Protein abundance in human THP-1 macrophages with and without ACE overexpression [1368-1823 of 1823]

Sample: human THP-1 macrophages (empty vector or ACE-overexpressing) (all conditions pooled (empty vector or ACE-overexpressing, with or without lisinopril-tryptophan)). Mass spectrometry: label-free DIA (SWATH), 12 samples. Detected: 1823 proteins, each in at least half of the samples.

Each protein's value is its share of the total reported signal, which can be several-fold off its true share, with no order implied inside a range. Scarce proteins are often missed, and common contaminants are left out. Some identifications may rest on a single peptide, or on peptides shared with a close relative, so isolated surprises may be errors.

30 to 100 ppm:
gene	protein name
AAK1	AP2-associated protein kinase 1
AATF	Protein AATF
ACADVL	Very long-chain specific acyl-CoA dehydrogenase, mitochondrial
ACAP2	Arf-GAP with coiled-coil, ANK repeat and PH domain-containing protein 2
ACBD3	Golgi resident protein GCP60
ACOT1	Acyl-coenzyme A thioesterase 1
ADAR	Double-stranded RNA-specific adenosine deaminase
ADPRS	ADP-ribosylhydrolase ARH3
AHCYL1	S-adenosylhomocysteine hydrolase-like protein 1
AIF1	Allograft inflammatory factor 1
AK3	GTP:AMP phosphotransferase AK3, mitochondrial
AKR1E2	1,5-anhydro-D-fructose reductase
ALDH1L2	Mitochondrial 10-formyltetrahydrofolate dehydrogenase
AMPD3	AMP deaminase 3
ANAPC13	Anaphase-promoting complex subunit 13
AP2S1	AP-2 complex subunit sigma
APIP	Methylthioribulose-1-phosphate dehydratase
APMAP	Adipocyte plasma membrane-associated protein
ARHGAP1	Rho GTPase-activating protein 1
ARHGAP18	Rho GTPase-activating protein 18
ARID3A	AT-rich interactive domain-containing protein 3A
ARL3	ADP-ribosylation factor-like protein 3
ARL6IP4	ADP-ribosylation factor-like protein 6-interacting protein 4
ATXN7L3B	Ataxin-7-like protein 3B
BABAM1	BRISC and BRCA1-A complex member 1
BAG1	BAG family molecular chaperone regulator 1
BAG3	BAG family molecular chaperone regulator 3
BCL2L13	Bcl-2-like protein 13
BICD2	Protein bicaudal D homolog 2
BIN2	Bridging integrator 2
BORCS7	BLOC-1-related complex subunit 7
BZW1	eIF5-mimic protein 2
C11orf98	Uncharacterized protein C11orf98
CAB39	Calcium-binding protein 39
CADM1	Cell adhesion molecule 1
CAPNS1	Calpain small subunit 1
CCDC12	Coiled-coil domain-containing protein 12
CD276	CD276 antigen
CD2AP	CD2-associated protein
CD99	CD99 antigen
CDK5RAP3	CDK5 regulatory subunit-associated protein 3
CELF1	CUGBP Elav-like family member 1
CHCHD2	Coiled-coil-helix-coiled-coil-helix domain-containing protein 2
CHD4	Chromodomain-helicase-DNA-binding protein 4
CHMP1B	Charged multivesicular body protein 1b
CHMP2A	Charged multivesicular body protein 2a
CHMP3	Charged multivesicular body protein 3
CLEC4M/CD209	C-type lectin domain family 4 member M
CLINT1	Clathrin interactor 1
CLIP1	CAP-Gly domain-containing linker protein 1
CMC2	COX assembly mitochondrial protein 2 homolog
COL6A1	Collagen alpha-1(VI) chain
COL9A2	Collagen alpha-2(IX) chain
CPA4	Carboxypeptidase A4
CPM	Carboxypeptidase M
CPNE3	Copine-3
CPSF7	Cleavage and polyadenylation specificity factor subunit 7
CPT2	Carnitine O-palmitoyltransferase 2, mitochondrial
CREG1	Protein CREG1
CRTAP	Cartilage-associated protein
CTBP1	C-terminal-binding protein 1
CYB5B	Cytochrome b5 type B
CYB5R3	NADH-cytochrome b5 reductase 3
CYC1	Cytochrome c1, heme protein, mitochondrial
DCPS	m7GpppX diphosphatase
DCTN1	Dynactin subunit 1
DDB1	DNA damage-binding protein 1
DDX19A/DDX19B	ATP-dependent RNA helicase DDX19A
DDX3X/DDX3Y	ATP-dependent RNA helicase DDX3X
DDX5	Probable ATP-dependent RNA helicase DDX5
DKC1	H/ACA ribonucleoprotein complex subunit DKC1
DNAJA1	DnaJ homolog subfamily A member 1
DNAJB6/DNAJB2/DNAJB8	DnaJ homolog subfamily B member 6
DNAJC1	DnaJ homolog subfamily C member 1
DNAJC7	DnaJ homolog subfamily C member 7
DNM1L	Dynamin-1-like protein
DRAP1	Dr1-associated corepressor
DUSP3	Dual specificity protein phosphatase 3
EBNA1BP2	Probable rRNA-processing protein EBP2
ECI1	Enoyl-CoA delta isomerase 1, mitochondrial
EGLN1	Egl nine homolog 1
EIF2A	Eukaryotic translation initiation factor 2A
EIF3B	Eukaryotic translation initiation factor 3 subunit B
EIF3C	Eukaryotic translation initiation factor 3 subunit C
EIF3E	Eukaryotic translation initiation factor 3 subunit E
EIF3F	Eukaryotic translation initiation factor 3 subunit F
EIF3H	Eukaryotic translation initiation factor 3 subunit H
EIF4G2	Eukaryotic translation initiation factor 4 gamma 2
EIPR1	EARP and GARP complex-interacting protein 1
EML4	Echinoderm microtubule-associated protein-like 4
EPHX1	Epoxide hydrolase 1
ESYT2	Extended synaptotagmin-2
ETF1	Eukaryotic peptide chain release factor subunit 1
FABP3	Fatty acid-binding protein, heart
FAF1	FAS-associated factor 1
FARSA	Phenylalanine--tRNA ligase alpha subunit
FARSB	Phenylalanine--tRNA ligase beta subunit
FBP1	Fructose-1,6-bisphosphatase 1
FDPS	Farnesyl pyrophosphate synthase
FDX2	Ferredoxin-2, mitochondrial
FNTA	Protein farnesyltransferase/geranylgeranyltransferase type-1 subunit alpha
FXN	Frataxin, mitochondrial
GAPVD1	GTPase-activating protein and VPS9 domain-containing protein 1
GAR1	H/ACA ribonucleoprotein complex subunit 1
GCLC	Glutamate--cysteine ligase catalytic subunit
GCSH	Glycine cleavage system H protein, mitochondrial
GET3	ATPase GET3
GFUS	GDP-L-fucose synthase
GGA1	ADP-ribosylation factor-binding protein GGA1
GGH	Gamma-glutamyl hydrolase
GLOD4	Glyoxalase domain-containing protein 4
GLUL	Glutamine synthetase
GNB2	Guanine nucleotide-binding protein G(I)/G(S)/G(T) subunit beta-2
GOLIM4	Golgi integral membrane protein 4
GON7	EKC/KEOPS complex subunit GON7
GRN	Progranulin
GRSF1	G-rich sequence factor 1
GTF2A1	Transcription initiation factor IIA subunit 1
HEBP1	Heme-binding protein 1
HGH1	Protein HGH1 homolog
HMGN5	High mobility group nucleosome-binding domain-containing protein 5
HSBP1	Heat shock factor-binding protein 1
I79_007333	Peptidyl-prolyl cis-trans isomerase
IFI35	Interferon-induced 35 kDa protein
IFIT3	Interferon-induced protein with tetratricopeptide repeats 3
IFT27	Intraflagellar transport protein 27 homolog
ILF2	Interleukin enhancer-binding factor 2
ILK	Scaffold protein ILK
INPPL1	Phosphatidylinositol 3,4,5-trisphosphate 5-phosphatase 2
ITGAV	Integrin alpha-V
JUN/JUND	Transcription factor Jun
KCTD12	BTB/POZ domain-containing protein KCTD12
KLC1	Kinesin light chain 1
LAMTOR2	Ragulator complex protein LAMTOR2
LPXN	Leupaxin
LRPPRC	Leucine-rich PPR motif-containing protein, mitochondrial
LRRC47	Leucine-rich repeat-containing protein 47
LSM4	U6 snRNA-associated Sm-like protein LSm4
LYSMD2	LysM and putative peptidoglycan-binding domain-containing protein 2
MIEN1	Migration and invasion enhancer 1
MMP9	Matrix metalloproteinase-9
MNDA	Myeloid cell nuclear differentiation antigen
MPP1	55 kDa erythrocyte membrane protein
MRPL40	Large ribosomal subunit protein mL40
MRPS22	Small ribosomal subunit protein mS22
MTSS1	Protein MTSS 1
MYG1	MYG1 exonuclease
MYLK	Myosin light chain kinase, smooth muscle
MYOF	Myoferlin
NAGK	N-acetyl-D-glucosamine kinase
NANS	N-acetylneuraminate-9-phosphate synthase
NCF4	Neutrophil cytosol factor 4
NDUFS3	NADH dehydrogenase [ubiquinone] iron-sulfur protein 3, mitochondrial
NELFE	Negative elongation factor E
NFU1	NFU1 iron-sulfur cluster scaffold homolog, mitochondrial
NHLRC3	NHL repeat-containing protein 3
NHP2	H/ACA ribonucleoprotein complex subunit 2
NMT1	Glycylpeptide N-tetradecanoyltransferase 1
NNT	NAD(P) transhydrogenase, mitochondrial
NOP10	H/ACA ribonucleoprotein complex subunit 3
NOP56	Nucleolar protein 56
NUBP1	Cytosolic Fe-S cluster assembly factor NUBP1
NUDCD2	NudC domain-containing protein 2
NUDT2	Bis(5'-nucleosyl)-tetraphosphatase [asymmetrical]
NUDT21	Cleavage and polyadenylation specificity factor subunit 5
NYX	Nyctalopin
OXR1	Oxidation resistance protein 1
PCK2	Phosphoenolpyruvate carboxykinase [GTP], mitochondrial
PCNA	Proliferating cell nuclear antigen
PDCD6	Programmed cell death protein 6
PDCL3	Phosducin-like protein 3
PDLIM1	PDZ and LIM domain protein 1
PDXDC1	Pyridoxal-dependent decarboxylase domain-containing protein 1
PGPEP1	Pyroglutamyl-peptidase 1
PLEC	Plectin
PLIN2	Perilipin-2
PLXNB2	Plexin-B2
PMM2	Phosphomannomutase 2
PNISR	Arginine/serine-rich protein PNISR
POLR2C	DNA-directed RNA polymerase II subunit RPB3
POR	NADPH--cytochrome P450 reductase
PPIL3	Peptidyl-prolyl cis-trans isomerase-like 3
PPM1F	Protein phosphatase 1F
PPP1CB	Serine/threonine-protein phosphatase PP1-beta catalytic subunit
PPP1R12C	Protein phosphatase 1 regulatory subunit 12C
PPP3CA	Protein phosphatase 3 catalytic subunit alpha
PRCC	Proline-rich protein PRCC
PRP4K	Serine/threonine-protein kinase PRP4 homolog
PRPF3	U4/U6 small nuclear ribonucleoprotein Prp3
PRPF40A	Pre-mRNA-processing factor 40 homolog A
PSMB10	Proteasome subunit beta type-10
PSMC6	26S proteasome regulatory subunit 10B
PSMD2	26S proteasome non-ATPase regulatory subunit 2
PTPN1	Tyrosine-protein phosphatase non-receptor type 1
PTPRJ	Receptor-type tyrosine-protein phosphatase eta
PYGB	Glycogen phosphorylase, brain form
RAB14	Ras-related protein Rab-14
RAB2A	Ras-related protein Rab-2A
RAB31	Ras-related protein Rab-31
RAB35	Ras-related protein Rab-35
RAP1GDS1	Rap1 GTPase-GDP dissociation stimulator 1
RBMXL1	RNA binding motif protein, X-linked-like-1
RCC2	Protein RCC2
REEP5	Receptor expression-enhancing protein 5
REPS1	RalBP1-associated Eps domain-containing protein 1
RGCC	Regulator of cell cycle RGCC
RPL36AL	Ribosomal protein eL42-like
RPS5	Small ribosomal subunit protein uS7
RRAS	Ras-related protein R-Ras
RRP15	RRP15-like protein
RTN1	Reticulon-1
RTRAF	RNA transcription, translation and transport factor protein
SART3	Spliceosome associated factor 3, U4/U6 recycling protein
SBDS	Ribosome maturation protein SBDS
SCGB2A2	Mammaglobin-A
SCPEP1	Retinoid-inducible serine carboxypeptidase
SDF2	Stromal cell-derived factor 2
SDHA	Succinate dehydrogenase [ubiquinone] flavoprotein subunit, mitochondrial
SEC16A	Protein transport protein Sec16A
SEPTIN7	Septin-7
SERPINB8	Serpin B8
SGSH	N-sulphoglucosamine sulphohydrolase
SHFL	Shiftless antiviral inhibitor of ribosomal frameshifting protein
SKAP2	Src kinase-associated phosphoprotein 2
SLAIN2	SLAIN motif-containing protein 2
SLC25A24	Mitochondrial adenyl nucleotide antiporter SLC25A24
SLTM	SAFB-like transcription modulator
SMARCC2	SWI/SNF complex subunit SMARCC2
SMNDC1	Survival of motor neuron-related-splicing factor 30
SNRPE	Small nuclear ribonucleoprotein E
SNX18	Sorting nexin-18
SPCS2	Signal peptidase complex subunit 2
SRA1	Steroid receptor RNA activator 1
SRP72	Signal recognition particle subunit SRP72
SS18	Protein SSXT
SSNA1	Microtubule nucleation factor SSNA1
SSR4	Translocon-associated protein subunit delta
STK3	Serine/threonine-protein kinase 3
STRN	Striatin
STX12	Syntaxin-12
SUPT4H1	Transcription elongation factor SPT4
SURF6	Surfeit locus protein 6
TAOK3	Serine/threonine-protein kinase TAO3
TAPBP	Tapasin
TAX1BP3	Tax1-binding protein 3
TFAM	Transcription factor A, mitochondrial
TFEB	Transcription factor EB
TNKS1BP1	182 kDa tankyrase-1-binding protein
TOMM40	Mitochondrial import receptor subunit TOM40 homolog
TOMM70	Mitochondrial import receptor subunit TOM70
TOP1	DNA topoisomerase 1
TPP2	Tripeptidyl-peptidase 2
TSC22D4	TSC22 domain family protein 4
TXN2	Thioredoxin, mitochondrial
TXNDC9	Thioredoxin domain-containing protein 9
UAP1L1	UDP-N-acetylhexosamine pyrophosphorylase-like protein 1
UBA2	SUMO-activating enzyme subunit 2
UBE2A	Ubiquitin-conjugating enzyme E2 A
UBE2K	Ubiquitin-conjugating enzyme E2 K
UBR7	Putative E3 ubiquitin-protein ligase UBR7
UBXN7	UBX domain-containing protein 7
UCHL5	Ubiquitin carboxyl-terminal hydrolase isozyme L5
UGDH	UDP-glucose 6-dehydrogenase
UNC93B1	Protein unc-93 homolog B1
UQCC2	Ubiquinol-cytochrome c reductase complex assembly factor 2
USP15	Ubiquitin carboxyl-terminal hydrolase 15
USP5	Ubiquitin carboxyl-terminal hydrolase 5
VARS1	Valine--tRNA ligase
VCPIP1	Deubiquitinating protein VCPIP1
VPS35	Vacuolar protein sorting-associated protein 35
WASH3P/WASH2P	Putative WAS protein family homolog 3
WASHC3	WASH complex subunit 3
WDR44	WD repeat-containing protein 44
YBX3	Y-box-binding protein 3
YTHDF2	YTH domain-containing family protein 2
ZC3H11A	Zinc finger CCCH domain-containing protein 11A
ZC3H18	Zinc finger CCCH domain-containing protein 18
ZFP36L1	mRNA decay activator protein ZFP36L1

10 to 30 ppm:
gene	name
ACTL6A	Actin-like protein 6A
ACTR1B/ACTR1A	Beta-centractin
ACYP1	Acylphosphatase-1
ADO	2-aminoethanethiol dioxygenase
AFG3L2	Mitochondrial inner membrane m-AAA protease component AFG3L2
AK6	Adenylate kinase isoenzyme 6
ALAD	Delta-aminolevulinic acid dehydratase
ALDH1B1	Aldehyde dehydrogenase X, mitochondrial
AP2A2	AP-2 complex subunit alpha-2
AP2M1	AP-2 complex subunit mu
ARFGAP1	ADP-ribosylation factor GTPase-activating protein 1
ARHGEF6	Rho guanine nucleotide exchange factor 6
ARL1	ADP-ribosylation factor-like protein 1
ATP6V0C	V-type proton ATPase 16 kDa proteolipid subunit c
ATP6V1H	V-type proton ATPase subunit H
BLOC1S3	Biogenesis of lysosome-related organelles complex 1 subunit 3
BRD2	Bromodomain-containing protein 2
CAMK2D	Calcium/calmodulin-dependent protein kinase type II subunit delta
CAPN2	Calpain-2 catalytic subunit
CC2D1A	Coiled-coil and C2 domain-containing protein 1A
CD9	CD9 antigen
CHAMP1	Chromosome alignment-maintaining phosphoprotein 1
CIITA	MHC class II transactivator
CLCN7	H(+)/Cl(-) exchange transporter 7
CNOT3	CCR4-NOT transcription complex subunit 3
COMMD6	COMM domain-containing protein 6
COPB1	Coatomer subunit beta
COPS4	COP9 signalosome complex subunit 4
COPS8	COP9 signalosome complex subunit 8
CPVL	Probable serine carboxypeptidase CPVL
CWC15	Spliceosome-associated protein CWC15 homolog
CYFIP1/CYFIP2	Cytoplasmic FMR1-interacting protein 1
DCAF8	DDB1- and CUL4-associated factor 8
DDAH1	N(G),N(G)-dimethylarginine dimethylaminohydrolase 1
DERPC	Decreased expression in renal and prostate cancer protein
DIAPH1	Protein diaphanous homolog 1
DPP3	Dipeptidyl peptidase 3
ENO2	Gamma-enolase
ENOPH1	Enolase-phosphatase E1
ENPP7/ENPP4	Ectonucleotide pyrophosphatase/phosphodiesterase family member 7
ERGIC3	Endoplasmic reticulum-Golgi intermediate compartment protein 3
ERMP1	Endoplasmic reticulum metallopeptidase 1
FCGRT	IgG receptor FcRn large subunit p51
FHL3	Four and a half LIM domains protein 3
GALK1	Galactokinase
GID8	Glucose-induced degradation protein 8 homolog
GLA	Alpha-galactosidase A
GLRX	Glutaredoxin-1
GOLM1	Golgi membrane protein 1
GOPC	Golgi-associated PDZ and coiled-coil motif-containing protein
GPALPP1	GPALPP motifs-containing protein 1
GPD2	Glycerol-3-phosphate dehydrogenase, mitochondrial
GSPT1	Eukaryotic peptide chain release factor GTP-binding subunit ERF3A
GUSB	Beta-glucuronidase
HDDC2	5'-deoxynucleotidase HDDC2
HDLBP	Vigilin
HMGCL	Hydroxymethylglutaryl-CoA lyase, mitochondrial
HYI	Putative hydroxypyruvate isomerase
IARS1	Isoleucine--tRNA ligase, cytoplasmic
IARS2	Isoleucine--tRNA ligase, mitochondrial
IDH3B	Isocitrate dehydrogenase [NAD] subunit beta, mitochondrial
INPP5D	Phosphatidylinositol 3,4,5-trisphosphate 5-phosphatase 1
ITGAX	Integrin alpha-X
KPNA4	Importin subunit alpha-3
LACTB2	Endoribonuclease LACTB2
LARS1	Leucine--tRNA ligase, cytoplasmic
LIMA1	LIM domain and actin-binding protein 1
LIMS1	LIM and senescent cell antigen-like-containing domain protein 1
LSM6	U6 snRNA-associated Sm-like protein LSm6
MAP2K1	Dual specificity mitogen-activated protein kinase kinase 1
MAPK13/MAPK8/MAPK9/…	Mitogen-activated protein kinase 13
MBNL2/MBNL1	Muscleblind-like protein 2
MOB1B/MOB1A	MOB kinase activator 1B
MPHOSPH10	U3 small nucleolar ribonucleoprotein protein MPP10
MRFAP1	MORF4 family-associated protein 1
MRPL21	Large ribosomal subunit protein bL21m
MRPS23	Small ribosomal subunit protein mS23
MTMR1	Phosphatidylinositol-3-phosphate phosphatase MTMR1
NAA50	N-alpha-acetyltransferase 50
NACC1	Nucleus accumbens-associated protein 1
NCLN	BOS complex subunit NCLN
NDUFAF3	NADH dehydrogenase [ubiquinone] 1 alpha subcomplex assembly factor 3
NEK9	Serine/threonine-protein kinase Nek9
NEU1	Sialidase-1
NHERF1	Na(+)/H(+) exchange regulatory cofactor NHE-RF1
NIPSNAP2	Protein NipSnap homolog 2
NIT2	Omega-amidase NIT2
NLN	Neurolysin, mitochondrial
NPEPPS	Puromycin-sensitive aminopeptidase
NSUN2	RNA cytosine C(5)-methyltransferase NSUN2
NUFIP2	FMR1-interacting protein NUFIP2
NUP107	Nuclear pore complex protein Nup107
NUP133	Nuclear pore complex protein Nup133
OGDH	2-oxoglutarate dehydrogenase complex component E1
OSTM1	Osteopetrosis-associated transmembrane protein 1
PAICS	Bifunctional phosphoribosylaminoimidazole carboxylase/phosphoribosylaminoimidazole succinocarboxamide synthetase
PAIP1	Polyadenylate-binding protein-interacting protein 1
PGAM5	Serine/threonine-protein phosphatase PGAM5, mitochondrial
PITHD1	PITH domain-containing protein 1
PKN1	Serine/threonine-protein kinase N1
PLAUR	Urokinase plasminogen activator surface receptor
PLOD3	Multifunctional procollagen lysine hydroxylase and glycosyltransferase LH3
POLDIP3	Polymerase delta-interacting protein 3
PPIG	Peptidyl-prolyl cis-trans isomerase G
PPME1	Protein phosphatase methylesterase 1
PPP1CC	Serine/threonine-protein phosphatase PP1-gamma catalytic subunit
PRKACA/PRKACB	cAMP-dependent protein kinase catalytic subunit alpha
PRPF4	U4/U6 small nuclear ribonucleoprotein Prp4
PSMB3	Proteasome subunit beta type-3
PSMD3	26S proteasome non-ATPase regulatory subunit 3
PTPA	Serine/threonine-protein phosphatase 2A activator
RAB3GAP2	Rab3 GTPase-activating protein non-catalytic subunit
RAB8B	Ras-related protein Rab-8B
RAC1	Ras-related C3 botulinum toxin substrate 1
RBM12	RNA-binding protein 12
RCOR3/RCOR1	REST corepressor 3
RPL36A	Large ribosomal subunit protein eL42
RTF1	RNA polymerase-associated protein RTF1 homolog
SACM1L	Phosphatidylinositol-3-phosphatase SAC1
SCCPDH	Saccharopine dehydrogenase-like oxidoreductase
SEC11A	Signal peptidase complex catalytic subunit SEC11A
SEC13	Protein SEC13 homolog
SERPINB6	Serpin B6
SF3B3	Splicing factor 3B subunit 3
SHTN1	Shootin-1
SLC25A1	Tricarboxylate transport protein, mitochondrial
SLC2A5	Solute carrier family 2, facilitated glucose transporter member 5
SLC4A1AP	Kanadaptin
SLC4A2	Anion exchange protein 2
SMARCC1	SWI/SNF complex subunit SMARCC1
SMARCE1	SWI/SNF-related matrix-associated actin-dependent regulator of chromatin subfamily E member 1
SMS	Spermine synthase
SNRNP40	U5 small nuclear ribonucleoprotein 40 kDa protein
SNX5	Sorting nexin-5
SPIN1	Spindlin-1
SPPL2A	Signal peptide peptidase-like 2A
STAM	Signal transducing adapter molecule 1
STAT1	Signal transducer and activator of transcription 1-alpha/beta
STAU1	Double-stranded RNA-binding protein Staufen homolog 1
STK25/STK26/STK24	Serine/threonine-protein kinase 25
STXBP3	Syntaxin-binding protein 3
SUPT16H	FACT complex subunit SPT16
SUPV3L1	ATP-dependent RNA helicase SUPV3L1, mitochondrial
SYK	Tyrosine-protein kinase SYK
TATDN1	Deoxyribonuclease TATDN1
TBC1D10B	TBC1 domain family member 10B
TBC1D5	TBC1 domain family member 5
TGM2	Protein-glutamine gamma-glutamyltransferase 2
TIMM10B	Mitochondrial import inner membrane translocase subunit Tim10 B
TIMP1	Metalloproteinase inhibitor 1
TMT1B	Thiol S-methyltransferase TMT1B
TNS3	Tensin-3
TPK1	Thiamine pyrophosphokinase 1
TUBA1C	Tubulin alpha-1C chain
UQCRC2	Cytochrome b-c1 complex subunit 2, mitochondrial
VPS36	Vacuolar protein-sorting-associated protein 36
XPO1	Exportin-1
YAP1	Transcriptional coactivator YAP1
YTHDF1	YTH domain-containing family protein 1
ZC3HAV1	Zinc finger CCCH-type antiviral protein 1
ZFAND6	AN1-type zinc finger protein 6
ZNF638	Zinc finger protein 638
ZNF706	Zinc finger protein 706

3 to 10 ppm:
symbol	name
CCDC22	Coiled-coil domain-containing protein 22
COPS5	COP9 signalosome complex subunit 5
DDX6	Probable ATP-dependent RNA helicase DDX6
FLNB	Filamin-B
GOLGA2	Golgin subfamily A member 2
HPRT1	Hypoxanthine-guanine phosphoribosyltransferase
IFNGR1	Interferon gamma receptor 1
KCNAB2	Voltage-gated potassium channel subunit beta-2
NECAP2	Adaptin ear-binding coat-associated protein 2
PHIP	PH-interacting protein
PIH1D1	PIH1 domain-containing protein 1
PSMD5	26S proteasome non-ATPase regulatory subunit 5
RAB32	Ras-related protein Rab-32
RBM42	RNA-binding protein 42
SYNJ2	Synaptojanin-2